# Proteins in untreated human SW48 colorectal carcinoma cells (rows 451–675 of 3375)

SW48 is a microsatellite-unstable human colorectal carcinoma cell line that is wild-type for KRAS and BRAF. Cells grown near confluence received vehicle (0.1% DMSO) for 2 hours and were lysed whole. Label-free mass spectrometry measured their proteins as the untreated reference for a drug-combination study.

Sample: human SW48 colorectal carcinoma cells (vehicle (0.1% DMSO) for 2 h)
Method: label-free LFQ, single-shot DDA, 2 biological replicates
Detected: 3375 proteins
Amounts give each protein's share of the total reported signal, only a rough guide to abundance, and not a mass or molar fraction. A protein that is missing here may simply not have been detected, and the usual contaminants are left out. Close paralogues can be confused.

| symbol | amount (%) |
| --- | --- |
| EIF3L | 0.042 |
| COPG1 | 0.042 |
| PSMD3 | 0.042 |
| DDX21 | 0.042 |
| ANXA7 | 0.042 |
| LTA4H | 0.042 |
| ANXA3 | 0.042 |
| AIMP1 | 0.042 |
| ATP5PD | 0.042 |
| DDAH1 | 0.042 |
| SLC25A5 | 0.042 |
| RBM14 | 0.042 |
| RANBP2 | 0.042 |
| PSMC5 | 0.042 |
| RHOA | 0.042 |
| RPS7 | 0.042 |
| USP5 | 0.042 |
| EWSR1 | 0.041 |
| ACTN1 | 0.041 |
| PAFAH1B3 | 0.041 |
| EPPK1 | 0.041 |
| G3BP2 | 0.041 |
| TRIP6 | 0.041 |
| SERPINH1 | 0.041 |
| GSN | 0.041 |
| SRRT | 0.04 |
| DLST | 0.04 |
| ACLY | 0.04 |
| RPS5 | 0.04 |
| GOT1 | 0.04 |
| RAB1B | 0.04 |
| HADHB | 0.04 |
| PSMC3 | 0.04 |
| PSMD4 | 0.04 |
| VDAC3 | 0.04 |
| MAT2A | 0.04 |
| RPS27 | 0.039 |
| THRAP3 | 0.039 |
| RSL1D1 | 0.039 |
| RPS17 | 0.039 |
| SLIRP | 0.039 |
| SCP2 | 0.039 |
| BCLAF1 | 0.039 |
| SRI | 0.039 |
| PSMA3 | 0.039 |
| LARS1 | 0.039 |
| ARCN1 | 0.038 |
| SRSF2 | 0.038 |
| BLVRB | 0.038 |
| GMPS | 0.038 |
| RCN1 | 0.038 |
| RPL19 | 0.038 |
| SNU13 | 0.038 |
| GCN1 | 0.038 |
| CPNE3 | 0.038 |
| SARNP | 0.038 |
| ITGB4 | 0.038 |
| PYCR1 | 0.038 |
| METAP2 | 0.037 |
| RAB11B/RAB11A | 0.037 |
| SEPTIN9 | 0.037 |
| RBBP7 | 0.037 |
| CAPN1 | 0.037 |
| RPL24 | 0.037 |
| RAD23B | 0.037 |
| EIF5B | 0.037 |
| HDLBP | 0.037 |
| NSUN2 | 0.037 |
| NPEPPS | 0.036 |
| MAPRE1 | 0.036 |
| ANXA5 | 0.036 |
| PRDX5 | 0.036 |
| RPL34 | 0.036 |
| RUVBL2 | 0.036 |
| ACAD9 | 0.036 |
| GSTO1 | 0.036 |
| COX5A | 0.036 |
| MYO1C | 0.036 |
| ADAR | 0.036 |
| TUBB8 | 0.036 |
| MTAP | 0.036 |
| NOP58 | 0.036 |
| UBE2N/UBE2NL | 0.036 |
| EIF1AX | 0.036 |
| SCARB2 | 0.036 |
| MAP4 | 0.036 |
| BUB3 | 0.036 |
| PSMA4 | 0.035 |
| UPF1 | 0.035 |
| RAC1 | 0.035 |
| AHSA1 | 0.035 |
| CAPG | 0.035 |
| CAPNS1 | 0.035 |
| ARPC1B | 0.034 |
| IARS2 | 0.034 |
| ABCE1 | 0.034 |
| ACADVL | 0.034 |
| ALYREF | 0.034 |
| UQCRC2 | 0.034 |
| CSDE1 | 0.034 |
| SNRPD1 | 0.034 |
| VPS35 | 0.034 |
| RBM3 | 0.034 |
| GNB2 | 0.034 |
| SEPTIN7 | 0.034 |
| SNRPF | 0.034 |
| SNRNP70 | 0.034 |
| PSMB5 | 0.034 |
| DUT | 0.034 |
| RPL14 | 0.034 |
| SORBS3 | 0.034 |
| NFXL1 | 0.034 |
| EPCAM | 0.034 |
| AP2B1 | 0.034 |
| VAT1 | 0.034 |
| ASNS | 0.034 |
| HSPH1 | 0.033 |
| RAB14 | 0.033 |
| OXR1 | 0.033 |
| ACOT7 | 0.033 |
| DSG2 | 0.033 |
| TNPO1 | 0.033 |
| UBE2L3/UBE2L5 | 0.033 |
| CNDP2 | 0.033 |
| ALDH9A1 | 0.033 |
| COX4I1 | 0.033 |
| SRSF9 | 0.033 |
| NSFL1C | 0.032 |
| DSTN | 0.032 |
| USO1 | 0.032 |
| EIF6 | 0.032 |
| PSMC1 | 0.032 |
| RPL38 | 0.032 |
| TARS1 | 0.032 |
| ADH5 | 0.032 |
| PSMB2 | 0.031 |
| DEK | 0.031 |
| CACYBP | 0.031 |
| GLOD4 | 0.031 |
| PPM1G | 0.031 |
| SEPTIN2 | 0.031 |
| PKP3 | 0.031 |
| CCAR2 | 0.031 |
| ARPC2 | 0.031 |
| CDV3 | 0.03 |
| PNP | 0.03 |
| CHD4 | 0.03 |
| RPS24 | 0.03 |
| ANP32A | 0.03 |
| EIF3D | 0.03 |
| U2AF1 | 0.03 |
| AK2 | 0.03 |
| PDXK | 0.029 |
| PSPC1 | 0.029 |
| PDHB | 0.029 |
| HNRNPDL | 0.029 |
| SSBP1 | 0.029 |
| RPL28 | 0.029 |
| HPRT1 | 0.029 |
| PAK2 | 0.029 |
| PFN2 | 0.029 |
| UBAP2L | 0.029 |
| PUF60 | 0.029 |
| NANS | 0.029 |
| EPB41L2 | 0.029 |
| PSMD12 | 0.029 |
| MANF | 0.029 |
| MARS1 | 0.029 |
| PSMD7 | 0.028 |
| CTNNB1 | 0.028 |
| TRA2B | 0.028 |
| BANF1 | 0.028 |
| TJP1 | 0.028 |
| SUGT1 | 0.028 |
| ACIN1 | 0.028 |
| NOLC1 | 0.028 |
| MTPN | 0.028 |
| ATP2A2 | 0.028 |
| PRDX4 | 0.028 |
| MYO1B | 0.028 |
| CSNK2A1/CSNK2A3 | 0.028 |
| LRRC59 | 0.028 |
| GRHPR | 0.028 |
| OTUB1 | 0.028 |
| GSPT1 | 0.028 |
| CSRP1 | 0.028 |
| RPL35A | 0.028 |
| HARS1 | 0.028 |
| RALY | 0.027 |
| GRN | 0.027 |
| ALDH1B1 | 0.027 |
| SMC1A | 0.027 |
| RAB7A | 0.027 |
| API5 | 0.027 |
| TPT1 | 0.027 |
| NIBAN2 | 0.027 |
| MYL1/MYL3 | 0.027 |
| PRPS2 | 0.027 |
| EIF4B | 0.027 |
| ESD | 0.027 |
| NHERF1 | 0.026 |
| NOP56 | 0.026 |
| SLC7A5 | 0.026 |
| CAPRIN1 | 0.026 |
| SF3A3 | 0.026 |
| DYNLL2 | 0.026 |
| RPL37A | 0.026 |
| PYGL | 0.026 |
| NAA15 | 0.026 |
| SF1 | 0.026 |
| RANGAP1 | 0.026 |
| DAZAP1 | 0.026 |
| CD9 | 0.025 |
| HNRNPH3 | 0.025 |
| ADK | 0.025 |
| TES | 0.025 |
| ITGA6 | 0.025 |
| TCEA1 | 0.025 |
| VASP | 0.025 |
| RRM1 | 0.025 |
| NAMPT | 0.025 |
| LGALS3BP | 0.025 |
| FUBP3 | 0.025 |
| GLG1 | 0.025 |
| NUP93 | 0.025 |